Dye-decolorizing peroxidase YfeX (yfeX) in Escherichia coli

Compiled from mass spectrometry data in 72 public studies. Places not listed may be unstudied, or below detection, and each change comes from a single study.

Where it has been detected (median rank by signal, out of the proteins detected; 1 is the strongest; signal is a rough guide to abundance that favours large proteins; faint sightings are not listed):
• cultured cells (Escherichia coli with Eggerthella lenta) [no. 250 of 1300 (1 study)]
• cultured cells (Escherichia coli with Escherichia virus T7) [no. 540 of 2700 (1 study)]
• cultured cells [no. 520 of 1700 (62 studies, middle half 420 to 670)]
• adhered cells [no. 410 of 1000 (1 study)]
• cultured cells (Escherichia coli with Escherichia phage hildybeyeler) [no. 720 of 2400 (1 study)]
• biofilm [no. 700 of 2100 (2 studies, 550 to 860)]
• cultured cells (Escherichia coli with Piromyces finnis) [no. 890 of 1600 (1 study)]
• SNU-C5 cells (Homo sapiens with Escherichia coli) [no. 6300 of 9100 (1 study)]

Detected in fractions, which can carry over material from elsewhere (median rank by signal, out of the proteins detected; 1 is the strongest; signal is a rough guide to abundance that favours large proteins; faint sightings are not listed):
• cultured cells, insoluble fraction [no. 440 of 1900 (1 study)]
• cultured cells, membrane vesicles [no. 450 of 1500 (1 study)]
• cultured cells, membrane vesicles, gradient fraction 8 [no. 570 of 2000 (1 study)]

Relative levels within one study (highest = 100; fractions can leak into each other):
• fractions of cultured cells: membrane vesicles, gradient fraction 8 100, membrane vesicles 99, membrane vesicles, gradient fraction 10 80, membrane vesicles, gradient fraction 11 79, down to membrane vesicles, gradient fraction 3 39
• fractions of cultured cells: Tris-soluble fraction 100

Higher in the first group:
• valine added vs no addition, editing-deficient IleRS, in Escherichia coli K-12 cells: 1.5-fold (n=4)
• sdsR deletion vs wild type, in Escherichia coli K-12 MG1655 cells grown in Gutnick minimal medium and nitrogen-starved for 24 h: 1.3-fold (n=3)
• hfq deletion vs wild type, in Escherichia coli K-12 MG1655 cells grown in Gutnick minimal medium and nitrogen-starved for 24 h: 5.3-fold (n=3)
• lon E240K suppressor vs rnpA49 parent, both at 40 C, in Escherichia coli K-12 MG1655 cultures: 1.7-fold (n=2)
• 5x rnpA49 amplification vs rnpA49 parent, both at 40 C, in Escherichia coli K-12 MG1655 cultures: 1.6-fold (n=2)
• tusA deletion vs wild type, in Escherichia coli BW25113 cells grown anaerobically in LB with nitrate: 1.6-fold (n=3)
• evolved K4Me2 vs K4e parental strain, during mevalonate production, in engineered formatotrophic Escherichia coli K4 strains carrying the mevalonate pathway plasmid: 1.6-fold (n=4)
• evolved K4Me1 vs K4e parental strain, in engineered formatotrophic Escherichia coli K4 strains: 2.2-fold (n=3)
• evolved K4Me2 vs K4e parental strain, in engineered formatotrophic Escherichia coli K4 strains: 2-fold (n=3)
• EPEC-1 TirAA infection (2 h) vs uninfected, in human SNU-C5 colorectal cancer cells: 53-fold (n=2)

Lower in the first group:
• periplasmic hGH production (Hbp signal peptide) vs empty vector, in Escherichia coli W3110 Δrha cells carrying a rhamnose-inducible expression vector, grown in LB: 1.6-fold (n=3)
• periplasmic hGH production (OmpA signal peptide) vs empty vector, in Escherichia coli W3110 Δrha cells carrying a rhamnose-inducible expression vector, grown in LB: 1.8-fold (n=3)
• aerobic vs anaerobic growth, wild type, in uropathogenic Escherichia coli CFT073 cells grown in MOPS glucose minimal medium: 2.4-fold (n=3)
• aerobic vs anaerobic growth, wild type, in Escherichia coli K-12 MG1655 cells grown in MOPS glucose minimal medium: 2-fold (n=3)
• 90 min outgrowth vs stationary phase (0 min), in Escherichia coli K-12 cells growing in LB: 5.2-fold (n=2)
• 5x rnpA49 amplification vs rnpA49 parent, both at 30 C, in Escherichia coli K-12 MG1655 cultures: 1.3-fold (n=2)
• 2,2'-dipyridyl (iron chelation) vs no chelator, in tusA deletion, in Escherichia coli BW25113 cells grown anaerobically in LB with nitrate: 1.5-fold (n=3)

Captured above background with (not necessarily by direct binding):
• DXPS-ABP 1 adduct pull-down vs biotin control, in pull-downs from Escherichia coli MG1655 lysate with immobilized DXPS-ABP 1 adducts: 3-fold (n=3, technical repeats)

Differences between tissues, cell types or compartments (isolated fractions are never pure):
• Tris/Triton X-100-soluble fraction vs Tris-soluble fraction, in Escherichia coli K-12 MG1655 cells grown in LB to early stationary phase: quantified only in Tris-soluble (n=3)